svr (Carboxypeptidase D), Drosophila melanogaster

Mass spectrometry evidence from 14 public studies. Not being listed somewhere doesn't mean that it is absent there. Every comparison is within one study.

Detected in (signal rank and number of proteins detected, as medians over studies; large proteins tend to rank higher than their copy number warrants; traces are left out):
* prepupa [rank 320 of 6900 (1 study)]
* head [rank 560 of 4600 (4 studies, 280 to 980)]
* male accessory gland [rank 460 of 1500 (1 study)]
* larva [rank 970 of 5100 (2 studies, 470 to 1500)]
* S2R+ cells [rank 1300 of 4200 (1 study)]
* flight muscle [rank 1200 of 2200 (1 study)]
* testis [rank 2700 of 5700 (1 study)]

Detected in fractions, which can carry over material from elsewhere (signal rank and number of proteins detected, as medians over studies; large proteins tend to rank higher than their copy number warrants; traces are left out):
* L2-4 cells, chromatin [rank 230 of 3400 (1 study)]

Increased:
* indirect flight muscles of adult Drosophila melanogaster; salm knockdown vs wild type: 2.2-fold (n=2)

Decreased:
* dissected guts of adult female Drosophila melanogaster; P. entomophila infection (16 h) vs uninfected: 1.9-fold (n=5)

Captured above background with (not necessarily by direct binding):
* immunoprecipitates from synaptosome preparations of adult Drosophila melanogaster heads; anti-BRP immunoprecipitation vs IgG control: 7.3-fold (n=4)